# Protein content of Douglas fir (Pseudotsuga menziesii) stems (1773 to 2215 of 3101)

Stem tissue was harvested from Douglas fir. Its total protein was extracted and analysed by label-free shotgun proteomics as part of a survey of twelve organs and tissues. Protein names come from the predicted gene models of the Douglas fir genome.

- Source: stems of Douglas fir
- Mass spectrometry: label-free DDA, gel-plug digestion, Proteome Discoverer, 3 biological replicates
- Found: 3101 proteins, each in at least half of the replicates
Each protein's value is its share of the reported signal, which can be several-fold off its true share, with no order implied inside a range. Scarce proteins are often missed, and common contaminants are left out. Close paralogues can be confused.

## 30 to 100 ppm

| gene or accession | name |
| --- | --- |
| KRHB1_HUMAN |  |
| PSME_00000032-RA | probable GPI-anchored adhesin-like protein PGA55 isoform X2 |
| PSME_00000033-RA | probable protein arginine N-methyltransferase 1 |
| PSME_00000102-RA | psbP domain-containing protein 1, chloroplastic isoform X1 |
| PSME_00000124-RA | CCR4-NOT transcription complex subunit 10-B-like |
| PSME_00000130-RA | indole-3-glycerol phosphate synthase, chloroplastic-like |
| PSME_00000191-RA | probable receptor-like protein kinase At5g15080 |
| PSME_00000198-RA | sorting nexin 1 isoform X1 |
| PSME_00000241-RA | translation initiation factor eIF-2B subunit beta isoform X2 |
| PSME_00000380-RA | histone H2B-like |
| PSME_00000477-RA | chaperone protein ClpB1 |
| PSME_00000479-RA | DNA helicase, TBP-interacting protein |
| PSME_00000579-RA | clustered mitochondria protein isoform X1 |
| PSME_00000653-RA | catalytic, putative |
| PSME_00000657-RA | Xyloglucan endotransglucosylase/hydrolase protein A precursor, putative |
| PSME_00000783-RA | uroporphyrinogen decarboxylase |
| PSME_00000952-RA | 2-alkenal reductase (NADP(+)-dependent)-like |
| PSME_00001081-RA | porphobilinogen deaminase, chloroplastic-like isoform X3 |
| PSME_00001415-RA | argininosuccinate lyase, chloroplastic |
| PSME_00001508-RA | uninformative |
| PSME_00001581-RA | V-type proton ATPase subunit H |
| PSME_00001725-RA | cystathionine beta-lyase, putative |
| PSME_00001805-RA | mitochondrial acidic protein MAM33-like |
| PSME_00001932-RA | alanine aminotransferase 2, mitochondrial-like |
| PSME_00002021-RA | serine carboxypeptidase-like 45 |
| PSME_00002123-RA | DNA damage-binding protein 1 |
| PSME_00002297-RA | enolase 1-like |
| PSME_00002343-RA | glycogen phosphorylase 1-like |
| PSME_00002594-RA | 3-methyl-2-oxobutanoate hydroxymethyltransferase 1, mitochondrial-like |
| PSME_00002982-RA | Uncharacterized protein L484_022390 |
| PSME_00002992-RA | eukaryotic translation initiation factor 2 subunit beta isoform X1 |
| PSME_00003039-RA | probable aquaporin PIP2-2 |
| PSME_00003124-RA | UDP-glucose:glycoprotein glucosyltransferase |
| PSME_00003150-RA | 60S ribosomal protein L4 |
| PSME_00003185-RA | WPP domain-interacting protein 2 |
| PSME_00003330-RA | importin-5-like |
| PSME_00003541-RA | lipase-like PAD4 |
| PSME_00003658-RA | NADH-ubiquinone oxidoreductase 20.9 kDa subunit |
| PSME_00003703-RA | lipoxygenase |
| PSME_00003708-RA | far upstream element-binding protein 1-like |
| PSME_00003891-RA | zinc finger CCCH domain-containing protein 8-like isoform X1 |
| PSME_00003906-RA | D-glycerate 3-kinase, chloroplastic |
| PSME_00003973-RA | ABC transporter F family member 3 |
| PSME_00004056-RA | polypyrimidine tract-binding protein homolog 3 isoform X1 |
| PSME_00004104-RA | GTP-binding protein YPTM2 |
| PSME_00004180-RA | probable 26S proteasome non-ATPase regulatory subunit 3 |
| PSME_00004308-RA | poly |
| PSME_00004839-RA | V-type proton ATPase subunit C |
| PSME_00004841-RA | protein PEROXIN-4 isoform X1 |
| PSME_00004842-RA | Haloacid dehalogenase-like hydrolase superfamily protein isoform 1 |
| PSME_00004871-RA | alpha-galactosidase 1-like isoform X1 |
| PSME_00004931-RA | SGS domain-containing protein isoform 1 |
| PSME_00005113-RA | Peroxidase 5 |
| PSME_00005192-RA | ATP binding protein, putative |
| PSME_00005278-RA | Ferritin 4 isoform 1 |
| PSME_00005305-RA | succinate dehydrogenase subunit 6, mitochondrial |
| PSME_00005373-RA | endophilin-A1 |
| PSME_00005401-RA | glutamine--tRNA ligase |
| PSME_00005428-RA | glycerophosphodiester phosphodiesterase GDPDL6 |
| PSME_00005462-RA | leucine-rich repeat extensin-like protein 5 |
| PSME_00005503-RA | 12-oxophytodienoate reductase 2-like isoform X1 |
| PSME_00005525-RA | transcription factor Pur-alpha 1-like isoform X1 |
| PSME_00005604-RA | asparagine synthetase |
| PSME_00005676-RA | 14-3-3-like protein GF14 iota isoform X2 |
| PSME_00005898-RA | probable prolyl 4-hydroxylase 6 |
| PSME_00005937-RA | calnexin homolog |
| PSME_00005982-RA | peroxygenase 1 |
| PSME_00006091-RA | THUMP domain-containing protein 1 homolog |
| PSME_00006322-RA | imidazole glycerol phosphate synthase hisHF, chloroplastic isoform X1 |
| PSME_00006455-RA | 65-kDa microtubule-associated protein 1 |
| PSME_00006470-RA | methylthioribose-1-phosphate isomerase |
| PSME_00006539-RA | ran-binding protein 10 isoform X1 |
| PSME_00006653-RA | 3-ketoacyl-CoA thiolase 2, peroxisomal isoform X1 |
| PSME_00006654-RA | 3-ketoacyl-CoA thiolase 2, peroxisomal |
| PSME_00006693-RA | putative transferase CAF17 homolog, mitochondrial isoform X1 |
| PSME_00006851-RA | probable linoleate 9S-lipoxygenase 5 isoform X1 |
| PSME_00006860-RA | ubiquitin carboxyl-terminal hydrolase 13 isoform X1 |
| PSME_00006922-RA | N-alpha-acetyltransferase 15, NatA auxiliary subunit-like isoform X2 |
| PSME_00006978-RA | nucleolin |
| PSME_00007206-RA | protein BONZAI 1-like |
| PSME_00007238-RA | embryonic protein DC-8-like |
| PSME_00007299-RA | vacuolar protein sorting-associated protein 2 homolog 1 |
| PSME_00007300-RA | transketolase, chloroplastic-like |
| PSME_00007504-RA | histidinol dehydrogenase, chloroplastic isoform X1 |
| PSME_00007509-RA | phosphoglycerate mutase-like protein 1 |
| PSME_00007711-RA | regulator of nonsense transcripts 1 homolog |
| PSME_00007744-RA | probable inactive receptor kinase At5g10020 |
| PSME_00007870-RA | THO complex subunit 4D |
| PSME_00007961-RA | anther-specific proline-rich protein APG-like |
| PSME_00008032-RA | heat-shock protein, putative |
| PSME_00008044-RA | ubiquitin carboxyl-terminal hydrolase 12 isoform X2 |
| PSME_00008265-RA | alpha carbonic anhydrase 7-like |
| PSME_00008345-RA | E3 ubiquitin-protein ligase RGLG2 |
| PSME_00008384-RA | eukaryotic translation initiation factor 3 subunit M |
| PSME_00009106-RA | dynamin-related protein 3A |
| PSME_00009107-RA | dynamin-related protein 3A |
| PSME_00009108-RA | dynamin-related protein 3A |
| PSME_00009207-RA | endoplasmic reticulum-Golgi intermediate compartment protein 3 |
| PSME_00009246-RA | probable glucan 1,3-alpha-glucosidase |
| PSME_00009571-RA | alpha-L-arabinofuranosidase 1 |
| PSME_00009589-RA | acyl-CoA-binding domain-containing protein 4-like isoform X2 |
| PSME_00009635-RA | glutathione S-transferase F10-like |
| PSME_00010223-RA | tetraketide alpha-pyrone reductase 2-like |
| PSME_00010236-RA | probable glutathione S-transferase |
| PSME_00010258-RA | protein transport protein Sec24-like At3g07100 |
| PSME_00010312-RA | pyruvate dehydrogenase, putative |
| PSME_00010361-RA | alpha-glucan water dikinase, chloroplastic-like |
| PSME_00010391-RA | Long-chain acyl-CoA synthetase 6 |
| PSME_00010397-RA | peptidyl-prolyl cis-trans isomerase FKBP20-1 |
| PSME_00010498-RA | glutathione S-transferase, amino-terminal domain protein |
| PSME_00010571-RA | tubulin alpha chain |
| PSME_00010583-RA | zinc-binding alcohol dehydrogenase domain-containing protein 2 |
| PSME_00010799-RA | phosducin-like protein 3 isoform X1 |
| PSME_00010814-RA | DEAD-box ATP-dependent RNA helicase 20 |
| PSME_00010872-RA | protease Do-like 9 |
| PSME_00010876-RA | probable prolyl 4-hydroxylase 4 |
| PSME_00010984-RA | enhancer of mRNA-decapping protein 4 |
| PSME_00011146-RA | alpha-L-fucosidase 2 |
| PSME_00011204-RA | alcohol dehydrogenase 1-like |
| PSME_00011213-RA | probable beta-D-xylosidase 2 |
| PSME_00011378-RA | subtilisin-like protease isoform X1 |
| PSME_00011426-RA | SUN domain-containing protein 3 isoform X1 |
| PSME_00011781-RA | prolyl endopeptidase |
| PSME_00011848-RA | probable low-specificity L-threonine aldolase 1 isoform X1 |
| PSME_00011872-RA | Fatty acid biosynthesis 1 isoform 1 |
| PSME_00012153-RA | peroxisomal acyl-coenzyme A oxidase 1 |
| PSME_00012389-RA | phosphomannomutase-like isoform X2 |
| PSME_00012705-RA | 18.1 kDa class I heat shock protein-like |
| PSME_00012870-RA | Coatomer subunit beta-1 |
| PSME_00013055-RA | late embryogenesis abundant D-like protein |
| PSME_00013075-RA | thioredoxin reductase NTRB-like |
| PSME_00013198-RA | probable inactive serine/threonine-protein kinase scy1 |
| PSME_00013478-RA | SEC12-like protein 2 |
| PSME_00013636-RA | laccase-12-like |
| PSME_00013743-RA | developmentally-regulated G-protein 3 |
| PSME_00013780-RA | pto-interacting protein 1 |
| PSME_00013820-RA | DEAD-box ATP-dependent RNA helicase 7 |
| PSME_00014093-RA | alpha-galactosidase isoform X1 |
| PSME_00014395-RA | ATPase 10, plasma membrane-type |
| PSME_00014544-RA | cell division cycle protein 48 homolog |
| PSME_00014555-RA | transcription factor BTF3 homolog 4-like isoform X2 |
| PSME_00015027-RA | phosphoglucan phosphatase DSP4, amyloplastic |
| PSME_00015034-RA | UDP-sugar pyrophosphorylase |
| PSME_00015517-RA | small heat shock protein, chloroplastic-like |
| PSME_00015624-RA | probable inactive receptor kinase At5g58300 |
| PSME_00015997-RA | transportin-1-like isoform X2 |
| PSME_00016087-RA | thaumatin-like protein |
| PSME_00016217-RA | putative nuclear matrix constituent protein 1-like protein isoform X2 |
| PSME_00016490-RA |  |
| PSME_00016590-RA | pantothenate kinase 2 isoform X1 |
| PSME_00016661-RA | EXORDIUM like 2 |
| PSME_00016677-RA | Eukaryotic translation initiation factor-related, putative isoform 3 |
| PSME_00016703-RA | ran-binding protein 1 homolog b |
| PSME_00016881-RA | 40S ribosomal protein S3a-like |
| PSME_00017046-RA | heat shock 70 kDa protein, mitochondrial |
| PSME_00017110-RA | tRNA-dihydrouridine(47) synthase |
| PSME_00017190-RA | probable alpha-galactosidase |
| PSME_00017412-RA | 26S proteasome non-ATPase regulatory subunit 9 isoform X1 |
| PSME_00017714-RA | DEAD-box ATP-dependent RNA helicase 20 |
| PSME_00017753-RA | glycerophosphodiester phosphodiesterase GDPDL3 isoform X1 |
| PSME_00017761-RA | 40S ribosomal protein S23 |
| PSME_00017914-RA | acyl-CoA-binding domain-containing protein 4-like isoform X3 |
| PSME_00018022-RA | protein TIC 22, chloroplastic |
| PSME_00018088-RA | general transcription factor IIF subunit 2-like |
| PSME_00018317-RA | protein TOC75-3, chloroplastic |
| PSME_00018406-RA | probable carboxylesterase 15 |
| PSME_00018679-RA | 70 kDa peptidyl-prolyl isomerase-like isoform X1 |
| PSME_00018735-RA | peroxisomal (S)-2-hydroxy-acid oxidase GLO1-like |
| PSME_00018818-RA | 7-deoxyloganetin glucosyltransferase |
| PSME_00018936-RA | probable rhamnose biosynthetic enzyme 1 |
| PSME_00018977-RA | putative methionine--tRNA ligase |
| PSME_00018978-RA | probable methionine--tRNA ligase |
| PSME_00019029-RA | phosphoribosylaminoimidazole carboxylase, chloroplastic |
| PSME_00019171-RA | purple acid phosphatase 3-like isoform X1 |
| PSME_00019301-RA | DEAD-box ATP-dependent RNA helicase 8 |
| PSME_00019416-RA | cyprosin |
| PSME_00019645-RA | BSD domain-containing protein, putative isoform 1 |
| PSME_00019699-RA | probable xyloglucan endotransglucosylase/hydrolase protein B |
| PSME_00019907-RA | LOW QUALITY PROTEIN: probable nucleoredoxin 1 |
| PSME_00020125-RA | uricase-2 |
| PSME_00020288-RA | uridine kinase-like protein 1, chloroplastic |
| PSME_00020312-RA | phosphate metabolism protein 8-like |
| PSME_00020438-RA | aquaporin PIP1-3-like |
| PSME_00020553-RA | phenazine biosynthesis-like domain-containing protein 2 isoform X2 |
| PSME_00020572-RA | hydrolase, NUDIX family protein |
| PSME_00020842-RA | probable phosphoribosylformylglycinamidine synthase, chloroplastic/mitochondrial |
| PSME_00021229-RA | anthocyanidin reductase |
| PSME_00021882-RA | auxin-induced protein PCNT115-like isoform X1 |
| PSME_00021951-RA | 40S ribosomal protein S13 |
| PSME_00022060-RA | UDP-glucuronic acid decarboxylase 6-like |
| PSME_00022123-RA | pectinesterase 31 |
| PSME_00022248-RA | carotenoid 9,10(9',10')-cleavage dioxygenase |
| PSME_00022275-RA | 2-oxoglutarate (2OG) and Fe(II)-dependent oxygenase superfamily protei |
| PSME_00022277-RA | 2-oxoglutarate (2OG) and Fe(II)-dependent oxygenase superfamily protei |
| PSME_00022292-RA | pyruvate decarboxylase 1-like |
| PSME_00022497-RA | CBS domain-containing protein CBSCBSPB3 |
| PSME_00022751-RA | 60S acidic ribosomal protein P2-like |
| PSME_00023019-RA | uninformative |
| PSME_00023026-RA | 6-phosphofructo-2-kinase/fructose-2,6-bisphosphatase isoform X1 |
| PSME_00023257-RA | vacuolar protein sorting-associated protein 4-like |
| PSME_00023538-RA |  |
| PSME_00023672-RA | eukaryotic translation initiation factor 3 subunit B-like |
| PSME_00023822-RA | serine/threonine-protein kinase SAPK1 isoform X2 |
| PSME_00024118-RA | Rubredoxin family protein |
| PSME_00024193-RA | coatomer subunit alpha-1 |
| PSME_00024263-RA | mucin-19-like isoform X2 |
| PSME_00024453-RA | linoleate 13S-lipoxygenase 2-1, chloroplastic-like, partial |
| PSME_00024557-RA | histone H3.3 |
| PSME_00024754-RA | probable beta-D-xylosidase 7 |
| PSME_00024781-RA | 15-cis-phytoene desaturase, chloroplastic/chromoplastic-like |
| PSME_00024955-RA | BURP domain protein precursor |
| PSME_00025034-RA | phosphoribosylamine--glycine ligase |
| PSME_00025102-RA | S-adenosylmethionine synthase 1 |
| PSME_00025177-RA | adenine nucleotide transporter BT1, chloroplastic/mitochondrial |
| PSME_00025480-RA | callose synthase 3 |
| PSME_00025508-RA | 40S ribosomal protein S10 |
| PSME_00025838-RA | proliferating cell nuclear antigen |
| PSME_00025892-RA | far upstream element-binding protein 1-like |
| PSME_00025971-RA | methionine aminopeptidase 1A |
| PSME_00026026-RA | glutathione S-transferase U17-like isoform X2 |
| PSME_00026301-RA | leucine-rich repeat extensin-like protein 4 |
| PSME_00026338-RA | Uncharacterized protein TCM_006340 |
| PSME_00026521-RA | E3 ubiquitin-protein ligase RING1-like |
| PSME_00026577-RA | S-adenosylmethionine synthase 2 |
| PSME_00026772-RA |  |
| PSME_00026942-RA | pyruvate kinase isozyme A, chloroplastic |
| PSME_00026944-RA | zinc finger CCCH domain-containing protein 24 |
| PSME_00027052-RA | stromal cell-derived factor 2-like protein |
| PSME_00027238-RA | plant UBX domain-containing protein 8-like |
| PSME_00027645-RA |  |
| PSME_00027711-RA | eukaryotic translation initiation factor 2 subunit beta isoform X1 |
| PSME_00027789-RA | syntaxin-132 |
| PSME_00028017-RA | 2-alkenal reductase (NADP(+)-dependent)-like |
| PSME_00028035-RA | actin cytoskeleton-regulatory complex protein PAN1 |
| PSME_00028059-RA | dehydrogenase/reductase SDR family member 12-like |
| PSME_00028205-RA | single-stranded DNA-binding protein, mitochondrial-like isoform X1 |
| PSME_00028352-RA | seed biotin-containing protein SBP65 |
| PSME_00028698-RA | psbP domain-containing protein 6, chloroplastic |
| PSME_00028776-RA |  |
| PSME_00028810-RA | serine carboxypeptidase 24 isoform X2 |
| PSME_00029052-RA | hydroxymethylglutaryl-CoA lyase, mitochondrial-like isoform X1 |
| PSME_00029074-RA | probable linoleate 9S-lipoxygenase 5 isoform X1 |
| PSME_00029205-RA | formyltetrahydrofolate deformylase 1, mitochondrial isoform X1 |
| PSME_00029710-RA | translocon at the outer membrane of chloroplasts 64 |
| PSME_00029877-RA | alpha carbonic anhydrase 7 |
| PSME_00030103-RA | naringenin,2-oxoglutarate 3-dioxygenase-like |
| PSME_00030153-RA | lysosomal beta glucosidase-like |
| PSME_00030196-RA | methyl-CpG-binding domain-containing protein 5 isoform X3 |
| PSME_00030252-RA | probable enoyl-CoA hydratase, mitochondrial |
| PSME_00030516-RA | probable protein phosphatase 2C 9 |
| PSME_00030564-RA | probable cytosolic oligopeptidase A |
| PSME_00030812-RA | 26S proteasome non-ATPase regulatory subunit 8 homolog A |
| PSME_00030921-RA | DUF674 family protein |
| PSME_00031559-RA | probable methyltransferase PMT21 |
| PSME_00031912-RA | bifunctional L-3-cyanoalanine synthase/cysteine synthase 2, mitochondrial isoform X1 |
| PSME_00032222-RA | 50S ribosomal protein L13, chloroplastic |
| PSME_00032232-RA | glutathione-dependent formaldehyde dehydrogenase |
| PSME_00032391-RA | exocyst complex component SEC10 |
| PSME_00032525-RA | probable histone-arginine methyltransferase 1.3 |
| PSME_00033062-RA | FAD-binding Berberine family protein |
| PSME_00033129-RA | phosphoinositide phospholipase C 2 |
| PSME_00033200-RA | peroxidase 12-like |
| PSME_00033303-RA | Uncharacterized protein isoform 2 |
| PSME_00033403-RA | grpE protein homolog, mitochondrial isoform X1 |
| PSME_00033524-RA | L-type lectin-domain containing receptor kinase IV.4-like |
| PSME_00033648-RA | small nuclear ribonucleoprotein E isoform X1 |
| PSME_00033888-RA | TIM-barrel signal transduction protein isoform 2 |
| PSME_00034024-RA | thiamine biosynthetic bifunctional enzyme TH1, chloroplastic isoform X2 |
| PSME_00034293-RA | plastidial pyruvate kinase 2-like |
| PSME_00034295-RA | not_annotated |
| PSME_00034343-RA | core histone H2A/H2B/H3/H4 |
| PSME_00034384-RA | Isocitrate/isopropylmalate dehydrogenase family protein isoform 1 |
| PSME_00034437-RA | uracil phosphoribosyltransferase |
| PSME_00034630-RA | signal recognition particle subunit SRP72 |
| PSME_00034692-RA | DEAD-box ATP-dependent RNA helicase 37-like |
| PSME_00035104-RA | ferritin-3, chloroplastic |
| PSME_00035382-RA | ATP-dependent zinc metalloprotease FTSH 5, mitochondrial |
| PSME_00035421-RA | 60S ribosomal protein L38 |
| PSME_00035988-RA | nucleolin |
| PSME_00035998-RA | ras-related protein Rab11C |
| PSME_00036386-RA | lipase-like PAD4 |
| PSME_00036545-RA | rho GDP-dissociation inhibitor 1-like |
| PSME_00036654-RA | uncharacterized transmembrane protein DDB_G0289901 |
| PSME_00036777-RA | tryptophan synthase beta chain 1-like |
| PSME_00036862-RA | thaumatin-like protein 1 |
| PSME_00037376-RA | glucan endo-1,3-beta-glucosidase-like |
| PSME_00037608-RA | small glutamine-rich tetratricopeptide repeat-containing protein-like |
| PSME_00037675-RA | glutathione S-transferase U17-like isoform X2 |
| PSME_00037888-RA | fibrous sheath CABYR-binding protein-like isoform X2 |
| PSME_00038080-RA | granule-bound starch synthase 1, chloroplastic/amyloplastic-like isoform X3 |
| PSME_00038097-RA | actin-101-like isoform X1 |
| PSME_00038357-RA | peroxidase 55-like |
| PSME_00038362-RA | glyceraldehyde-3-phosphate dehydrogenase GAPCP2, chloroplastic |
| PSME_00038428-RA | chloride conductance regulatory protein ICln |
| PSME_00038632-RA | ribosomal L1 domain-containing protein 1 isoform X1 |
| PSME_00038868-RA | beta-ureidopropionase |
| PSME_00039522-RA | phytochrome A-associated F-box protein |
| PSME_00039587-RA | ALG-2 interacting protein X |
| PSME_00039738-RA | cytochrome P450 CYP736A12-like |
| PSME_00039787-RA | not_annotated |
| PSME_00040148-RA | pyridoxal biosynthesis protein PDX1.3 |
| PSME_00040213-RA | peroxisomal membrane protein 11D-like |
| PSME_00040542-RA | ras-related protein RABA1f |
| PSME_00040774-RA | peroxidase P7-like |
| PSME_00041121-RA | bifunctional aspartokinase/homoserine dehydrogenase 1, chloroplastic-like |
| PSME_00041329-RA | oxidoreductase |
| PSME_00041582-RA | protein FAM188A |
| PSME_00041793-RA | mannose-1-phosphate guanylyltransferase 1 |
| PSME_00041897-RA | Bifunctional aspartokinase/homoserine dehydrogenase |
| PSME_00042227-RA | cytochrome c1-2, heme protein, mitochondrial |
| PSME_00042409-RA | 60S ribosomal protein L7-2 |
| PSME_00042516-RA | uninformative |
| PSME_00042741-RA | RAB GTPase B1C isoform 1 |
| PSME_00042913-RA | DPP6 N-terminal domain-like protein |
| PSME_00042988-RA | acyl-coenzyme A oxidase 3, peroxisomal-like |
| PSME_00043197-RA | ras-related protein RABA5c-like |
| PSME_00043417-RA | probable 6-phosphogluconolactonase 4, chloroplastic-like |
| PSME_00043523-RA | DCD domain protein, putative isoform 2 |
| PSME_00043538-RA | Vacuolar protein sorting-associated protein 62 |
| PSME_00043627-RA | hypersensitive-induced response protein 4 |
| PSME_00043689-RA | putative germin-like protein 2-1 |
| PSME_00043767-RA | not_annotated |
| PSME_00043791-RA | Tubulin beta-1 chain |
| PSME_00044181-RA | nitrilase-like protein 2 |
| PSME_00044352-RA | dehydrin Rab18-like |
| PSME_00044522-RA | GDSL esterase/lipase At5g62930 isoform X2 |
| PSME_00044712-RA | aarF domain-containing protein kinase 4 |
| PSME_00044856-RA | acetyl-CoA carboxylase 1-like |
| PSME_00044973-RA | 60S ribosomal protein L6 |
| PSME_00045480-RA | mannose-1-phosphate guanylyltransferase 1-like isoform X1 |
| PSME_00045686-RA | lon protease homolog, mitochondrial-like, partial |
| PSME_00045694-RA | caffeoylshikimate esterase |
| PSME_00046089-RA | UDP-glycosyltransferase 73C3-like |
| PSME_00046158-RA | sigma factor sigb regulation protein rsbq, putative |
| PSME_00046196-RA | ADP,ATP carrier protein 2, chloroplastic |
| PSME_00046368-RA | acid phosphatase 1 |
| PSME_00046404-RA | probable apyrase 2 isoform X2 |
| PSME_00046409-RA | thioredoxin-like 2, chloroplastic |
| PSME_00046440-RA | RNA polymerase II transcriptional coactivator KIWI |
| PSME_00047495-RA | Delta(3,5)-Delta(2,4)-dienoyl-CoA isomerase |
| PSME_00047514-RA | non-specific lipid-transfer protein 4 |
| PSME_00047697-RA | ubiquitin-conjugating enzyme E2 27 isoform X1 |
| PSME_00047800-RA | Nucleolar RNA-binding Nop10p family protein |
| PSME_00047810-RA | 40S ribosomal protein S25, putative |
| PSME_00047875-RA | putative phosphatidylglycerol/phosphatidylinositol transfer protein DDB_G0282179 |
| PSME_00048091-RA | hydroquinone glucosyltransferase-like |
| PSME_00048339-RA | small heat shock protein |
| PSME_00048674-RA | cysteine-rich repeat secretory protein 15 |
| PSME_00049066-RA | cationic peroxidase 1-like |
| PSME_00049447-RA | elongation factor 1-alpha, putative |
| PSME_00049459-RA | probable transcription factor PosF21 |
| PSME_00049880-RA | nuclear pore complex protein NUP93A |
| PSME_00050167-RA | cytochrome B5 isoform D |
| PSME_00050168-RA | deoxyuridine 5'-triphosphate nucleotidohydrolase |
| PSME_00050230-RA | Uncharacterized oxidoreductase |
| PSME_00050287-RA | pyruvate dehydrogenase E1 component subunit alpha-3, chloroplastic |
| PSME_00050349-RA | Chain A family protein |
| PSME_00050400-RA | dnaJ homolog subfamily B member 4 |
| PSME_00050779-RA | protein SUPPRESSOR OF GENE SILENCING 3-like |
| PSME_00051546-RA | cysteine-rich repeat secretory protein 55-like |
| PSME_00052223-RA | expansin-A10 |
| PSME_00052480-RA | scopoletin glucosyltransferase |
| PSME_00052581-RA | TOM1-like protein 2 |
| PSME_00052690-RA | galacturonosyltransferase 8 |
| PSME_00052836-RA | aspartic proteinase nepenthesin-1-like |
| PSME_00053002-RA | not_annotated |
| PSME_00053340-RA | alpha,alpha-trehalose-phosphate synthase |
| PSME_00053409-RA |  |
| PSME_00053539-RA | 17.6 kDa class I heat shock protein 2-like |
| PSME_00054097-RA | 3-oxo-Delta(4,5)-steroid 5-beta-reductase-like |
| PSME_00054207-RA | Late embryogenesis abundant protein-related / LEA protein-related, putative |
| PSME_00054456-RA | proline-, glutamic acid- and leucine-rich protein 1-like |
| PSME_00054694-RA | probable inactive receptor kinase At1g48480 |
| PSME_00055339-RA | probable glutathione S-transferase |
| PSME_00055390-RA | plastocyanin-like domain protein |
| PSME_00055516-RA | Flavonoid 3'-hydroxylase isoform 2 |
| PSME_00055729-RA | 17.4 kDa class III heat shock protein |
| PSME_00055930-RA | cell division protein FtsZ homolog 2-1, chloroplastic-like isoform X3 |
| PSME_00056311-RA | UDP-glycosyltransferase 73C3 |
| PSME_00056370-RA | esterase/lipase/thioesterase family protein |
| PSME_00056724-RA | scopoletin glucosyltransferase-like |

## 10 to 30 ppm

| id | protein |
| --- | --- |
| PSME_00000498-RA | peptidyl-prolyl cis-trans isomerase CYP38, chloroplastic isoform X2 |
| PSME_00000600-RA | COP9 signalosome complex subunit 6a |
| PSME_00002667-RA | FCH domain only protein 1-like |
| PSME_00002859-RA | elongation factor Ts, mitochondrial |
| PSME_00003126-RA | UDP-glucose:glycoprotein glucosyltransferase-like |
| PSME_00003498-RA | protein MEMO1 homolog |
| PSME_00003586-RA | probable phosphoribosylformylglycinamidine synthase, chloroplastic/mitochondrial |
| PSME_00003741-RA | mitochondrial outer membrane import complex protein METAXIN |
| PSME_00004026-RA | alanine:glyoxylate aminotransferase 2 family protein |
| PSME_00004314-RA | uninformative |
| PSME_00005684-RA | vignain-like |
| PSME_00006942-RA | caffeoyl-CoA O-methyltransferase |
| PSME_00009858-RA | amidophosphoribosyltransferase, chloroplastic-like |
| PSME_00010871-RA | 2,3-bisphosphoglycerate-independent phosphoglycerate mutase, putative |
| PSME_00011005-RA | importin beta-like SAD2 |
| PSME_00011258-RA | actin-like isoform X1 |
| PSME_00011543-RA | uninformative |
| PSME_00012533-RA | 40S ribosomal protein S2-2-like |
| PSME_00012704-RA | transmembrane emp24 domain-containing protein p24delta9 |
| PSME_00013355-RA | threonine--tRNA ligase, mitochondrial |
| PSME_00014205-RA | branched-chain amino acid aminotransferase, putative |
| PSME_00016773-RA | transcription initiation factor IIB |
| PSME_00017674-RA | probable methyltransferase PMT14 |
| PSME_00017907-RA | lysM domain-containing GPI-anchored protein 1 isoform X1 |
| PSME_00018336-RA | alpha-galactosidase |
| PSME_00018767-RA | acetyl-CoA carboxylase beta subunit (chloroplast) |
| PSME_00019474-RA | protein WEAK CHLOROPLAST MOVEMENT UNDER BLUE LIGHT 1-like |
| PSME_00020353-RA | 30S ribosomal protein S9, chloroplastic-like |
| PSME_00020622-RA | glutathione S-transferase omega-like 2 isoform X2 |
| PSME_00021635-RA | Peroxidase superfamily protein |
| PSME_00022412-RA | not_annotated |
| PSME_00023010-RA | nuclear pore membrane glycoprotein 210 |
| PSME_00024379-RA | GEM-like protein 5 |
| PSME_00025552-RA | terpene synthase 10-like |
| PSME_00025796-RA | SEC1 family transport protein SLY1 |
| PSME_00026943-RA | late embryogenesis abundant protein D-34-like |
| PSME_00029161-RA | DNA repair protein recA homolog 3, mitochondrial isoform X1 |
| PSME_00029376-RA | lipoxygenase 6, chloroplastic |
| PSME_00029503-RA | tRNA (cytosine(34)-C(5))-methyltransferase |
| PSME_00031103-RA | MA3 domain-containing protein isoform 1 |
| PSME_00031251-RA | hypersensitive-induced response protein 1 |
| PSME_00031582-RA | target of Myb protein 1 |
| PSME_00031628-RA | 60S ribosomal protein L6-like |
| PSME_00032339-RA | LOW QUALITY PROTEIN: lysine-specific histone demethylase 1 homolog 3 |
| PSME_00033017-RA | low-temperature-induced cysteine proteinase-like |
| PSME_00033350-RA | Proteasome inhibitor-related |
| PSME_00035642-RA | sucrose nonfermenting 4-like protein isoform X2 |
| PSME_00035741-RA | Calmodulin-binding protein isoform 1 |
| PSME_00035744-RA | Fe superoxide dismutase 2 isoform 2, partial |
| PSME_00036384-RA | DNA-directed RNA polymerases II and V subunit 8A-like |
| PSME_00037176-RA | peroxidase 12-like |
| PSME_00037317-RA | Uncharacterized protein TCM_006229 |
| PSME_00042165-RA |  |
| PSME_00045635-RA | 40S ribosomal protein S18 |
| PSME_00052884-RA | EH domain-containing protein 1-like |
| PSME_00053179-RA | 17.6 kDa class I heat shock protein-like |
| PSME_00053185-RA | uncharacterized oxidoreductase At4g09670 |
| PSME_00053816-RA | Nucleic acid-binding, OB-fold-like protein |
| PSME_00055484-RA | cytochrome P450 76C1 |
| PSME_00055987-RA | putative GDP-L-fucose synthase 2 |
| PSME_00056337-RA | splicing factor 3B subunit 1 |
| PSME_00056584-RA | ataxin-3 homolog isoform X2 |